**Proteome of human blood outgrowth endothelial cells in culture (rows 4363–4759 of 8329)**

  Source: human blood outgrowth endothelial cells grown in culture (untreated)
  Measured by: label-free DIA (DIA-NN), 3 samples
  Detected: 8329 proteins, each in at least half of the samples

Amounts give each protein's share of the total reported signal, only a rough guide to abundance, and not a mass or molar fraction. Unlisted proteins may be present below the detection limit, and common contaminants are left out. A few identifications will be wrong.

| Rank | Gene | Description | Abundance (ppm) |
| --- | --- | --- | --- |
| 4363 | RIDA | 2-iminobutanoate/2-iminopropanoate deaminase | 14 |
| 4364 | TPST2 | Protein-tyrosine sulfotransferase 2 | 14 |
| 4365 | HEATR3 | HEAT repeat-containing protein 3 | 14 |
| 4366 | GNL3L | Guanine nucleotide-binding protein-like 3-like protein | 14 |
| 4367 | FADS3 | Fatty acid desaturase 3 | 14 |
| 4368 | PPIL4 | Peptidyl-prolyl cis-trans isomerase-like 4 | 14 |
| 4369 | THOC5 | THO complex subunit 5 | 14 |
| 4370 | MCMBP | Mini-chromosome maintenance complex-binding protein | 14 |
| 4371 | MPV17 | Mitochondrial inner membrane protein Mpv17 | 14 |
| 4372 | MIPEP | Mitochondrial intermediate peptidase | 14 |
| 4373 | TMUB1 | Transmembrane and ubiquitin-like domain-containing protein 1 | 14 |
| 4374 | SYS1 | Protein SYS1 homolog | 14 |
| 4375 | CCDC90B | Coiled-coil domain-containing protein 90B, mitochondrial | 14 |
| 4376 | FLT4 | Vascular endothelial growth factor receptor 3 | 14 |
| 4377 | ADAMTSL1 | ADAMTS-like protein 1 | 14 |
| 4378 | C1orf198 | Uncharacterized protein C1orf198 | 14 |
| 4379 | AAGAB | Alpha- and gamma-adaptin-binding protein p34 | 14 |
| 4380 | CCDC92 | Coiled-coil domain-containing protein 92 | 14 |
| 4381 | RPRD1A | Regulation of nuclear pre-mRNA domain-containing protein 1A | 14 |
| 4382 | B3GALT6 | Beta-1,3-galactosyltransferase 6 | 14 |
| 4383 | UQCC2 | Ubiquinol-cytochrome c reductase complex assembly factor 2 | 14 |
| 4384 | PDXP | Chronophin | 14 |
| 4385 | ITPKB | Inositol-trisphosphate 3-kinase B | 14 |
| 4386 | FRMD4A | FERM domain-containing protein 4A | 14 |
| 4387 | PPM1B | Protein phosphatase 1B | 14 |
| 4388 | THBD | Thrombomodulin | 14 |
| 4389 | COG3 | Conserved oligomeric Golgi complex subunit 3 | 14 |
| 4390 | LYRM4 | LYR motif-containing protein 4 | 14 |
| 4391 | FUT8 | Alpha-(1,6)-fucosyltransferase | 14 |
| 4392 | TPK1 | Thiamine pyrophosphokinase 1 | 14 |
| 4393 | NFYB | Nuclear transcription factor Y subunit beta | 14 |
| 4394 | SIRT5 | NAD-dependent protein deacylase sirtuin-5, mitochondrial | 14 |
| 4395 | UGGT2 | UDP-glucose:glycoprotein glucosyltransferase 2 | 14 |
| 4396 | Mgu | Uroporphyrinogen-III synthase | 14 |
| 4397 | ASH2L | Set1/Ash2 histone methyltransferase complex subunit ASH2 | 14 |
| 4398 | SMAD3 | Mothers against decapentaplegic homolog 3 | 14 |
| 4399 | BCKDK | Branched-chain alpha-ketoacid dehydrogenase kinase | 14 |
| 4400 | XRCC4 | DNA repair protein XRCC4 | 14 |
| 4401 | AMDHD2 | N-acetylglucosamine-6-phosphate deacetylase | 14 |
| 4402 | NDC1 | Nucleoporin NDC1 | 14 |
| 4403 | MBLAC2 | Acyl-coenzyme A thioesterase MBLAC2 | 14 |
| 4404 | VPS13A | Intermembrane lipid transfer protein VPS13A | 14 |
| 4405 | PEX19 | Peroxisomal biogenesis factor 19 | 14 |
| 4406 | ACSF3 | Malonate--CoA ligase ACSF3, mitochondrial | 14 |
| 4407 | DHRSX | Polyprenol dehydrogenase | 14 |
| 4408 | ATG13 | Autophagy-related protein 13 | 14 |
| 4409 | CHMP7 | Charged multivesicular body protein 7 | 14 |
| 4410 | TLE1 | Transducin-like enhancer protein 1 | 14 |
| 4411 | HSPA12B | Heat shock 70 kDa protein 12B | 14 |
| 4412 | ATRAID | All-trans retinoic acid-induced differentiation factor | 14 |
| 4413 | RABGAP1L | Rab GTPase-activating protein 1-like | 14 |
| 4414 | FPGS | Folylpolyglutamate synthase, mitochondrial | 14 |
| 4415 | RANBP9 | Ran-binding protein 9 | 14 |
| 4416 | CADM4 | Cell adhesion molecule 4 | 14 |
| 4417 | COX19 | Cytochrome c oxidase assembly protein COX19 | 14 |
| 4418 | CGGBP1 | CGG triplet repeat-binding protein 1 | 14 |
| 4419 | AKAP8 | A-kinase anchor protein 8 | 14 |
| 4420 | GPX7 | Glutathione peroxidase 7 | 14 |
| 4421 | PTPRA | Receptor-type tyrosine-protein phosphatase alpha | 14 |
| 4422 | PPP1R21 | Protein phosphatase 1 regulatory subunit 21 | 14 |
| 4423 | EGFL7 | Epidermal growth factor-like protein 7 | 14 |
| 4424 | RELCH | RAB11-binding protein RELCH | 14 |
| 4425 | CCDC71 | Coiled-coil domain-containing protein 71 | 14 |
| 4426 | SNF8 | Vacuolar-sorting protein SNF8 | 14 |
| 4427 | ALG12 | Dol-P-Man:Man(7)GlcNAc(2)-PP-Dol alpha-1,6-mannosyltransferase | 14 |
| 4428 | EIF2AK4 | eIF-2-alpha kinase GCN2 | 14 |
| 4429 | MAN1A2 | Mannosyl-oligosaccharide 1,2-alpha-mannosidase IB | 14 |
| 4430 | SHROOM2 | Protein Shroom2 | 14 |
| 4431 | NR2F1/NR2F2 | COUP transcription factor 1 | 14 |
| 4432 | NUDT16L1 | Tudor-interacting repair regulator protein | 14 |
| 4433 | INTS4 | Integrator complex subunit 4 | 14 |
| 4434 | AKAP13 | A-kinase anchor protein 13 | 14 |
| 4435 | SERPINB2 | Plasminogen activator inhibitor 2 | 14 |
| 4436 | MCEE | Methylmalonyl-CoA epimerase, mitochondrial | 14 |
| 4437 | SLC39A10 | Zinc transporter ZIP10 | 14 |
| 4438 | TRNT1 | CCA tRNA nucleotidyltransferase 1, mitochondrial | 14 |
| 4439 | RNF185 | E3 ubiquitin-protein ligase RNF185 | 14 |
| 4440 | RABEP1 | Rab GTPase-binding effector protein 1 | 14 |
| 4441 | NARS2 | Asparaginyl-tRNA synthetase | 14 |
| 4442 | SLC7A6 | Y+L amino acid transporter 2 | 14 |
| 4443 | ZNF512 | Zinc finger protein 512 | 14 |
| 4444 | VTI1A | Vesicle transport through interaction with t-SNAREs homolog 1A | 14 |
| 4445 | CFH | Complement factor H | 14 |
| 4446 | TM2D3 | TM2 domain-containing protein 3 | 14 |
| 4447 | KANK1 | KN motif and ankyrin repeat domain-containing protein 1 | 14 |
| 4448 | CHCHD6 | MICOS complex subunit MIC25 | 14 |
| 4449 | QTRT2 | Queuine tRNA-ribosyltransferase accessory subunit 2 | 14 |
| 4450 | REEP3 | Receptor expression-enhancing protein 3 | 14 |
| 4451 | DHCR24 | Delta(24)-sterol reductase | 14 |
| 4452 | ULK3 | Serine/threonine-protein kinase ULK3 | 14 |
| 4453 | GTF2E2 | Transcription initiation factor IIE subunit beta | 14 |
| 4454 | PEX5 | Peroxisomal targeting signal 1 receptor | 14 |
| 4455 | HMGN1 | Non-histone chromosomal protein HMG-14 | 14 |
| 4456 | INTS3 | Integrator complex subunit 3 | 14 |
| 4457 | SDHC | Succinate dehydrogenase cytochrome b560 subunit, mitochondrial | 14 |
| 4458 | PPP2R1B | Serine/threonine-protein phosphatase 2A 65 kDa regulatory subunit A beta isoform | 14 |
| 4459 | BCL7C | B-cell CLL/lymphoma 7 protein family member C | 14 |
| 4460 | SMYD5 | Protein-lysine N-trimethyltransferase SMYD5 | 14 |
| 4461 | TMEM120A | Transmembrane protein 120A | 14 |
| 4462 | MAN2A2 | Alpha-mannosidase 2x | 14 |
| 4463 | GTPBP10 | GTP-binding protein 10 | 14 |
| 4464 | BRAP | BRCA1-associated protein | 14 |
| 4465 | MTFP1 | Mitochondrial fission process protein 1 | 14 |
| 4466 | DDX52 | Probable ATP-dependent RNA helicase DDX52 | 14 |
| 4467 | ATP6V0A2 | V-type proton ATPase 116 kDa subunit a 2 | 14 |
| 4468 | MEGF6 | Multiple epidermal growth factor-like domains protein 6 | 14 |
| 4469 | TTC9C | Tetratricopeptide repeat protein 9C | 14 |
| 4470 | VPS37B | Vacuolar protein sorting-associated protein 37B | 14 |
| 4471 | MDP1 | Magnesium-dependent phosphatase 1 | 14 |
| 4472 | MAST4 | Microtubule-associated serine/threonine-protein kinase 4 | 14 |
| 4473 | NCOA6 | Nuclear receptor coactivator 6 | 14 |
| 4474 | USP48 | Ubiquitin carboxyl-terminal hydrolase 48 | 14 |
| 4475 | RTF2 | Replication termination factor 2 | 14 |
| 4476 | WDR75 | WD repeat-containing protein 75 | 14 |
| 4477 | LRRC20 | Leucine-rich repeat-containing protein 20 | 14 |
| 4478 | TAOK1 | Serine/threonine-protein kinase TAO1 | 14 |
| 4479 | SMAD2 | Mothers against decapentaplegic homolog 2 | 14 |
| 4480 | PPP3R1 | Calcineurin subunit B type 1 | 14 |
| 4481 | PTK7 | Inactive tyrosine-protein kinase 7 | 14 |
| 4482 | SLC7A1 | High affinity cationic amino acid transporter 1 | 14 |
| 4483 | TRAPPC6B | Trafficking protein particle complex subunit 6B | 14 |
| 4484 | RNF2 | E3 ubiquitin-protein ligase RING2 | 14 |
| 4485 | UFSP2 | Ufm1-specific protease 2 | 14 |
| 4486 | CHCHD1 | Small ribosomal subunit protein mS37 | 14 |
| 4487 | TCEAL3 | Transcription elongation factor A protein-like 3 | 14 |
| 4488 | FAM124B | Protein FAM124B | 14 |
| 4489 | SEC22A | Vesicle-trafficking protein SEC22a | 14 |
| 4490 | MAPK12 | Mitogen-activated protein kinase 12 | 14 |
| 4491 | FRMD6 | FERM domain-containing protein 6 | 14 |
| 4492 | RB1 | Retinoblastoma-associated protein | 14 |
| 4493 | SLC12A7 | Solute carrier family 12 member 7 | 14 |
| 4494 | TNFRSF10D | Tumor necrosis factor receptor superfamily member 10D | 14 |
| 4495 | TBL1XR1 | F-box-like/WD repeat-containing protein TBL1XR1 | 13 |
| 4496 | LDAF1 | Lipid droplet assembly factor 1 | 13 |
| 4497 | PNO1 | RNA-binding protein PNO1 | 13 |
| 4498 | TXNDC15 | Thioredoxin domain-containing protein 15 | 13 |
| 4499 | LONP2 | Lon protease homolog 2, peroxisomal | 13 |
| 4500 | UTP18 | U3 small nucleolar RNA-associated protein 18 homolog | 13 |
| 4501 | YEATS2 | YEATS domain-containing protein 2 | 13 |
| 4502 | MTSS1 | Protein MTSS 1 | 13 |
| 4503 | CTSH | Pro-cathepsin H | 13 |
| 4504 | MSH2 | DNA mismatch repair protein Msh2 | 13 |
| 4505 | GABPA | GA-binding protein alpha chain | 13 |
| 4506 | AATF | Protein AATF | 13 |
| 4507 | ATE1 | Arginyl-tRNA--protein transferase 1 | 13 |
| 4508 | DHX29 | ATP-dependent RNA helicase DHX29 | 13 |
| 4509 | SPATA20 | Spermatogenesis-associated protein 20 | 13 |
| 4510 | FAM91A1 | Protein FAM91A1 | 13 |
| 4511 | SH2D3C | SH2 domain-containing protein 3C | 13 |
| 4512 | TOX4 | TOX high mobility group box family member 4 | 13 |
| 4513 | ANAPC7 | Anaphase-promoting complex subunit 7 | 13 |
| 4514 | ZFAND1 | AN1-type zinc finger protein 1 | 13 |
| 4515 | PPL | Periplakin | 13 |
| 4516 | ARID1A | AT-rich interactive domain-containing protein 1A | 13 |
| 4517 | TRAM2 | Translocating chain-associated membrane protein 2 | 13 |
| 4518 | STK39 | STE20/SPS1-related proline-alanine-rich protein kinase | 13 |
| 4519 | GHDC | GH3 domain-containing protein | 13 |
| 4520 | CAP2 | Adenylyl cyclase-associated protein 2 | 13 |
| 4521 | PDPK1 | 3-phosphoinositide-dependent protein kinase 1 | 13 |
| 4522 | MGMT | Methylated-DNA--protein-cysteine methyltransferase | 13 |
| 4523 | PDS5B | Sister chromatid cohesion protein PDS5 homolog B | 13 |
| 4524 | MRPL30 | Large ribosomal subunit protein uL30m | 13 |
| 4525 | NKIRAS2 | NF-kappa-B inhibitor-interacting Ras-like protein 2 | 13 |
| 4526 | WDR11 | WD repeat-containing protein 11 | 13 |
| 4527 | NCAPD2 | Condensin complex subunit 1 | 13 |
| 4528 | ITCH | E3 ubiquitin-protein ligase Itchy homolog | 13 |
| 4529 | TMEM87B | Transmembrane protein 87B | 13 |
| 4530 | ZMYND8 | MYND-type zinc finger-containing chromatin reader ZMYND8 | 13 |
| 4531 | POMP | Proteasome maturation protein | 13 |
| 4532 | LPGAT1 | Acyl-CoA:lysophosphatidylglycerol acyltransferase 1 | 13 |
| 4533 | MEA1 | Male-enhanced antigen 1 | 13 |
| 4534 | SMAD4 | Mothers against decapentaplegic homolog 4 | 13 |
| 4535 | PPIL3 | Peptidyl-prolyl cis-trans isomerase-like 3 | 13 |
| 4536 | DHX38 | Pre-mRNA-splicing factor ATP-dependent RNA helicase PRP16 | 13 |
| 4537 | MAP4K2 | Mitogen-activated protein kinase kinase kinase kinase 2 | 13 |
| 4538 | TMEM259 | Membralin | 13 |
| 4539 | TMEM179B | Transmembrane protein 179B | 13 |
| 4540 | FAS | Tumor necrosis factor receptor superfamily member 6 | 13 |
| 4541 | ASCC1 | Activating signal cointegrator 1 complex subunit 1 | 13 |
| 4542 | TCEAL1 | Transcription elongation factor A protein-like 1 | 13 |
| 4543 | SDSL | Serine dehydratase-like | 13 |
| 4544 | TLCD3A | TLC domain-containing protein 3A | 13 |
| 4545 | CDKN2AIP | CDKN2A-interacting protein | 13 |
| 4546 | BPHL | Serine hydrolase BPHL | 13 |
| 4547 | GCA | Grancalcin | 13 |
| 4548 | AAMP | Angio-associated migratory cell protein | 13 |
| 4549 | FARS2 | Phenylalanine--tRNA ligase, mitochondrial | 13 |
| 4550 | LACTB2 | Endoribonuclease LACTB2 | 13 |
| 4551 | KCTD10 | BTB/POZ domain-containing adapter for CUL3-mediated RhoA degradation protein 3 | 13 |
| 4552 | BAZ1A | Bromodomain adjacent to zinc finger domain protein 1A | 13 |
| 4553 | FMC1 | Protein FMC1 homolog | 13 |
| 4554 | ABI2 | Abl interactor 2 | 13 |
| 4555 | NOP14 | Nucleolar protein 14 | 13 |
| 4556 | CYTH1 | Cytohesin-1 | 13 |
| 4557 | GTF3C1 | General transcription factor 3C polypeptide 1 | 13 |
| 4558 | IGF1R | Insulin-like growth factor 1 receptor | 13 |
| 4559 | MEST | Mesoderm-specific transcript homolog protein | 13 |
| 4560 | INTS11 | Integrator complex subunit 11 | 13 |
| 4561 | ODR4 | Protein odr-4 homolog | 13 |
| 4562 | SPATS2 | Spermatogenesis-associated serine-rich protein 2 | 13 |
| 4563 | CDR2L | Cerebellar degeneration-related protein 2-like | 13 |
| 4564 | EVA1A | Protein eva-1 homolog A | 13 |
| 4565 | DCK | Deoxycytidine kinase | 13 |
| 4566 | GXYLT1 | Glucoside xylosyltransferase 1 | 13 |
| 4567 | QRSL1 | Glutamyl-tRNA(Gln) amidotransferase subunit A, mitochondrial | 13 |
| 4568 | TRPM4 | Transient receptor potential cation channel subfamily M member 4 | 13 |
| 4569 | PAM | Peptidyl-glycine alpha-amidating monooxygenase | 13 |
| 4570 | TSPAN6 | Tetraspanin-6 | 13 |
| 4571 | RALGPS2 | Ras-specific guanine nucleotide-releasing factor RalGPS2 | 13 |
| 4572 | SPG7 | Mitochondrial inner membrane m-AAA protease component paraplegin | 13 |
| 4573 | CUTC | Copper homeostasis protein cutC homolog | 13 |
| 4574 | GTF3C4 | General transcription factor 3C polypeptide 4 | 13 |
| 4575 | TIMM29 | Mitochondrial import inner membrane translocase subunit Tim29 | 13 |
| 4576 | GTF2B | Transcription initiation factor IIB | 13 |
| 4577 | SIL1 | Nucleotide exchange factor SIL1 | 13 |
| 4578 | MZT2B/MZT2A | Mitotic-spindle organizing protein 2B | 13 |
| 4579 | FNBP1 | Formin-binding protein 1 | 13 |
| 4580 | TRAPPC13 | Trafficking protein particle complex subunit 13 | 13 |
| 4581 | TIMP1 | Metalloproteinase inhibitor 1 | 13 |
| 4582 | MRPS31 | Small ribosomal subunit protein mS31 | 13 |
| 4583 | EXD2 | Exonuclease 3'-5' domain-containing protein 2 | 13 |
| 4584 | RAB2B | Ras-related protein Rab-2B | 13 |
| 4585 | SMAGP | Small cell adhesion glycoprotein | 13 |
| 4586 | RIOK3 | Serine/threonine-protein kinase RIO3 | 13 |
| 4587 | PCDHGA12/PCDHGC3/PCDHGB4/… | Protocadherin gamma-A12 | 13 |
| 4588 | CES2 | Cocaine esterase | 13 |
| 4589 | MAN1A1 | Mannosyl-oligosaccharide 1,2-alpha-mannosidase IA | 13 |
| 4590 | GPSM1 | G-protein-signaling modulator 1 | 13 |
| 4591 | ATP8A1 | Phospholipid-transporting ATPase IA | 13 |
| 4592 | MTG1 | Mitochondrial ribosome-associated GTPase 1 | 13 |
| 4593 | CREB1 | Cyclic AMP-responsive element-binding protein 1 | 13 |
| 4594 | SCAF8 | SR-related and CTD-associated factor 8 | 13 |
| 4595 | LBH | Protein LBH | 13 |
| 4596 | BECN1 | Beclin-1 | 13 |
| 4597 | EXT2 | Exostosin-2 | 13 |
| 4598 | PRKACB | cAMP-dependent protein kinase catalytic subunit beta | 13 |
| 4599 | GRAMD1A | Protein Aster-A | 13 |
| 4600 | FRMD5 | FERM domain-containing protein 5 | 13 |
| 4601 | OXSM | 3-oxoacyl-[acyl-carrier-protein] synthase, mitochondrial | 13 |
| 4602 | RINT1 | RAD50-interacting protein 1 | 13 |
| 4603 | ANKLE2 | Ankyrin repeat and LEM domain-containing protein 2 | 13 |
| 4604 | ABT1 | Activator of basal transcription 1 | 13 |
| 4605 | TBC1D23 | TBC1 domain family member 23 | 13 |
| 4606 | ZC3H7A | Zinc finger CCCH domain-containing protein 7A | 13 |
| 4607 | ARRDC1 | Arrestin domain-containing protein 1 | 13 |
| 4608 | GPRC5A | Retinoic acid-induced protein 3 | 13 |
| 4609 | NCBP3 | Nuclear cap-binding protein subunit 3 | 13 |
| 4610 | POGZ | Pogo transposable element with ZNF domain | 13 |
| 4611 | DHPS | Deoxyhypusine synthase | 13 |
| 4612 | PITPNM2 | Membrane-associated phosphatidylinositol transfer protein 2 | 13 |
| 4613 | TRMT5 | tRNA (guanine(37)-N(1))-methyltransferase | 13 |
| 4614 | SLC27A1 | Long-chain fatty acid transport protein 1 | 13 |
| 4615 | PPIAL4C/PPIAL4G | Peptidyl-prolyl cis-trans isomerase A-like 4C | 13 |
| 4616 | EXTL2 | Exostosin-like 2 | 13 |
| 4617 | GSTA5 | Glutathione S-transferase A5 | 13 |
| 4618 | DAAM1 | Disheveled-associated activator of morphogenesis 1 | 13 |
| 4619 | RPP40 | Ribonuclease P protein subunit p40 | 13 |
| 4620 | UEVLD | Ubiquitin-conjugating enzyme E2 variant 3 | 13 |
| 4621 | TMEM231 | Transmembrane protein 231 | 13 |
| 4622 | SYNRG | Synergin gamma | 13 |
| 4623 | CCL14 | C-C motif chemokine 14 | 13 |
| 4624 | MYO18A | Unconventional myosin-XVIIIa | 13 |
| 4625 | CAMK1 | Calcium/calmodulin-dependent protein kinase type 1 | 13 |
| 4626 | CD274 | Programmed cell death 1 ligand 1 | 13 |
| 4627 | TFIP11 | Tuftelin-interacting protein 11 | 13 |
| 4628 | PITPNC1 | Cytoplasmic phosphatidylinositol transfer protein 1 | 13 |
| 4629 | TOMM20 | Mitochondrial import receptor subunit TOM20 homolog | 13 |
| 4630 | CHD1L | Chromodomain-helicase-DNA-binding protein 1-like | 13 |
| 4631 | MICA | MHC class I polypeptide-related sequence A | 13 |
| 4632 | TSTD1 | Thiosulfate:glutathione sulfurtransferase | 13 |
| 4633 | MYORG | Myogenesis-regulating glycosidase | 13 |
| 4634 | SNX8 | Sorting nexin-8 | 13 |
| 4635 | INTS2 | Integrator complex subunit 2 | 13 |
| 4636 | PPP2R2D | Serine/threonine-protein phosphatase 2A 55 kDa regulatory subunit B delta isoform | 13 |
| 4637 | ETFDH | Electron transfer flavoprotein-ubiquinone oxidoreductase, mitochondrial | 13 |
| 4638 | EXOSC5 | Exosome complex component RRP46 | 13 |
| 4639 | CNOT6L | CCR4-NOT transcription complex subunit 6-like | 13 |
| 4640 | GOLGA7 | Golgin subfamily A member 7 | 13 |
| 4641 | EIF1AD | Probable RNA-binding protein EIF1AD | 13 |
| 4642 | SEH1L | Nucleoporin SEH1 | 13 |
| 4643 | VMA22 | Vacuolar ATPase assembly protein VMA22 | 13 |
| 4644 | FAM210B | Protein FAM210B, mitochondrial | 13 |
| 4645 | TUBB1 | Tubulin beta-1 chain | 13 |
| 4646 | SLC38A2 | Sodium-coupled neutral amino acid symporter 2 | 13 |
| 4647 | PTPRD | Receptor-type tyrosine-protein phosphatase delta | 13 |
| 4648 | NKRF | NF-kappa-B-repressing factor | 13 |
| 4649 | CDS2 | Phosphatidate cytidylyltransferase 2 | 12 |
| 4650 | OTUD4 | OTU domain-containing protein 4 | 12 |
| 4651 | AKT3 | RAC-gamma serine/threonine-protein kinase | 12 |
| 4652 | PPCDC | Phosphopantothenoylcysteine decarboxylase | 12 |
| 4653 | POTEKP | Putative beta-actin-like protein 3 | 12 |
| 4654 | GNPAT | Dihydroxyacetone phosphate acyltransferase | 12 |
| 4655 | PRKAG2 | 5'-AMP-activated protein kinase subunit gamma-2 | 12 |
| 4656 | DTNBP1 | Dysbindin | 12 |
| 4657 | TBC1D2B | TBC1 domain family member 2B | 12 |
| 4658 | NOL11 | Nucleolar protein 11 | 12 |
| 4659 | SIK3 | Serine/threonine-protein kinase SIK3 | 12 |
| 4660 | MRPS26 | Small ribosomal subunit protein mS26 | 12 |
| 4661 | SFT2D3 | Vesicle transport protein SFT2C | 12 |
| 4662 | PDE8A | High affinity cAMP-specific and IBMX-insensitive 3',5'-cyclic phosphodiesterase 8A | 12 |
| 4663 | SYTL4 | Synaptotagmin-like protein 4 | 12 |
| 4664 | DNAJB12 | DnaJ homolog subfamily B member 12 | 12 |
| 4665 | CDK7 | Cyclin-dependent kinase 7 | 12 |
| 4666 | UCK2 | Uridine-cytidine kinase 2 | 12 |
| 4667 | TRPT1 | tRNA 2'-phosphotransferase 1 | 12 |
| 4668 | TFCP2 | Alpha-globin transcription factor CP2 | 12 |
| 4669 | RAPGEF2 | Rap guanine nucleotide exchange factor 2 | 12 |
| 4670 | FBXO22 | F-box only protein 22 | 12 |
| 4671 | LIX1L | LIX1-like protein | 12 |
| 4672 | LPCAT3 | Lysophospholipid acyltransferase 5 | 12 |
| 4673 | NFATC2 | Nuclear factor of activated T-cells, cytoplasmic 2 | 12 |
| 4674 | SUMO2 | Small ubiquitin-related modifier 2 | 12 |
| 4675 | SPAST | Spastin | 12 |
| 4676 | LIMD1 | LIM domain-containing protein 1 | 12 |
| 4677 | AKAP17A | A-kinase anchor protein 17A | 12 |
| 4678 | MMTAG2 | Multiple myeloma tumor-associated protein 2 | 12 |
| 4679 | GDE1 | Glycerophosphodiester phosphodiesterase 1 | 12 |
| 4680 | MGRN1 | E3 ubiquitin-protein ligase MGRN1 | 12 |
| 4681 | NAA30 | N-alpha-acetyltransferase 30 | 12 |
| 4682 | TSPAN13 | Tetraspanin-13 | 12 |
| 4683 | MAPK7 | Mitogen-activated protein kinase 7 | 12 |
| 4684 | IL4I1 | L-amino-acid oxidase | 12 |
| 4685 | AGFG2 | Arf-GAP domain and FG repeat-containing protein 2 | 12 |
| 4686 | HPS6 | BLOC-2 complex member HPS6 | 12 |
| 4687 | DCUN1D5 | DCN1-like protein 5 | 12 |
| 4688 | ATG101 | Autophagy-related protein 101 | 12 |
| 4689 | ACSS1 | Acetyl-coenzyme A synthetase 2-like, mitochondrial | 12 |
| 4690 | SMURF2 | E3 ubiquitin-protein ligase SMURF2 | 12 |
| 4691 | CTNNBIP1 | Beta-catenin-interacting protein 1 | 12 |
| 4692 | MRPL35 | Large ribosomal subunit protein bL35m | 12 |
| 4693 | DHX16 | Pre-mRNA-splicing factor ATP-dependent RNA helicase DHX16 | 12 |
| 4694 | CARD11 | Caspase recruitment domain-containing protein 11 | 12 |
| 4695 | PHF14 | PHD finger protein 14 | 12 |
| 4696 | FBLN2 | Fibulin-2 | 12 |
| 4697 | GPALPP1 | GPALPP motifs-containing protein 1 | 12 |
| 4698 | PLD2 | Phospholipase D2 | 12 |
| 4699 | ANAPC5 | Anaphase-promoting complex subunit 5 | 12 |
| 4700 | PLEKHM1 | Pleckstrin homology domain-containing family M member 1 | 12 |
| 4701 | MLKL | Mixed lineage kinase domain-like protein | 12 |
| 4702 | SRR | Serine racemase | 12 |
| 4703 | FOXK2 | Forkhead box protein K2 | 12 |
| 4704 | RBBP5 | Retinoblastoma-binding protein 5 | 12 |
| 4705 | MOCS3 | Adenylyltransferase and sulfurtransferase MOCS3 | 12 |
| 4706 | MRGBP | MRG/MORF4L-binding protein | 12 |
| 4707 | POP4 | Ribonuclease P protein subunit p29 | 12 |
| 4708 | NAXD | ATP-dependent (S)-NAD(P)H-hydrate dehydratase | 12 |
| 4709 | TMEM41B | Transmembrane protein 41B | 12 |
| 4710 | FAM89A | Protein FAM89A | 12 |
| 4711 | DPF2 | Zinc finger protein ubi-d4 | 12 |
| 4712 | POLR3E | DNA-directed RNA polymerase III subunit RPC5 | 12 |
| 4713 | ATF7IP | Activating transcription factor 7-interacting protein 1 | 12 |
| 4714 | DOCK10 | Dedicator of cytokinesis protein 10 | 12 |
| 4715 | TRAF6 | TNF receptor-associated factor 6 | 12 |
| 4716 | DHX57 | Putative ATP-dependent RNA helicase DHX57 | 12 |
| 4717 | TMED8 | Protein TMED8 | 12 |
| 4718 | VHL | von Hippel-Lindau disease tumor suppressor | 12 |
| 4719 | GNG10 | Guanine nucleotide-binding protein G(I)/G(S)/G(O) subunit gamma-10 | 12 |
| 4720 | NT5DC1 | 5'-nucleotidase domain-containing protein 1 | 12 |
| 4721 | SAAL1 | Protein SAAL1 | 12 |
| 4722 | HMG20A | High mobility group protein 20A | 12 |
| 4723 | PPP1R16B | Protein phosphatase 1 regulatory inhibitor subunit 16B | 12 |
| 4724 | R3HCC1 | R3H and coiled-coil domain-containing protein 1 | 12 |
| 4725 | RELN | Reelin | 12 |
| 4726 | RNF7 | RING-box protein 2 | 12 |
| 4727 | MED25 | Mediator of RNA polymerase II transcription subunit 25 | 12 |
| 4728 | SPATS2L | SPATS2-like protein | 12 |
| 4729 | FTL | Ferritin light chain | 12 |
| 4730 | HABP4 | Intracellular hyaluronan-binding protein 4 | 12 |
| 4731 | LYRM7 | Complex III assembly factor LYRM7 | 12 |
| 4732 | AFAP1L1 | Actin filament-associated protein 1-like 1 | 12 |
| 4733 | PCM1 | Pericentriolar material 1 protein | 12 |
| 4734 | RNF40 | E3 ubiquitin-protein ligase BRE1B | 12 |
| 4735 | PLCB1 | 1-phosphatidylinositol 4,5-bisphosphate phosphodiesterase beta-1 | 12 |
| 4736 | SLC2A6 | Solute carrier family 2, facilitated glucose transporter member 6 | 12 |
| 4737 | ATP11C | Phospholipid-transporting ATPase IG | 12 |
| 4738 | NFRKB | Nuclear factor related to kappa-B-binding protein | 12 |
| 4739 | PACSIN3 | Protein kinase C and casein kinase substrate in neurons protein 3 | 12 |
| 4740 | ALG3 | Dol-P-Man:Man(5)GlcNAc(2)-PP-Dol alpha-1,3-mannosyltransferase | 12 |
| 4741 | LIPG | Endothelial lipase | 12 |
| 4742 | YTHDC2 | 3'-5' RNA helicase YTHDC2 | 12 |
| 4743 | RGS3 | Regulator of G-protein signaling 3 | 12 |
| 4744 | ST3GAL1 | CMP-N-acetylneuraminate-beta-galactosamide-alpha-2,3-sialyltransferase 1 | 12 |
| 4745 | SHE | SH2 domain-containing adapter protein E | 12 |
| 4746 | VRK2 | Serine/threonine-protein kinase VRK2 | 12 |
| 4747 | FRG1 | Protein FRG1 | 12 |
| 4748 | HDAC6 | Protein deacetylase HDAC6 | 12 |
| 4749 | UBE2J1 | Ubiquitin-conjugating enzyme E2 J1 | 12 |
| 4750 | AGPAT1 | 1-acyl-sn-glycerol-3-phosphate acyltransferase alpha | 12 |
| 4751 | CRIP1 | Cysteine-rich protein 1 | 12 |
| 4752 | PIK3CA | Phosphatidylinositol 4,5-bisphosphate 3-kinase catalytic subunit alpha isoform | 12 |
| 4753 | HSPB6 | Heat shock protein beta-6 | 12 |
| 4754 | METAP2 | Methionine aminopeptidase 2 | 12 |
| 4755 | TMPPE | Transmembrane protein with metallophosphoesterase domain | 12 |
| 4756 | TTC7B | Tetratricopeptide repeat protein 7B | 12 |
| 4757 | AP5Z1 | AP-5 complex subunit zeta-1 | 12 |
| 4758 | CBLL1 | E3 ubiquitin-protein ligase Hakai | 12 |
| 4759 | RALGAPA2 | Ral GTPase-activating protein subunit alpha-2 | 12 |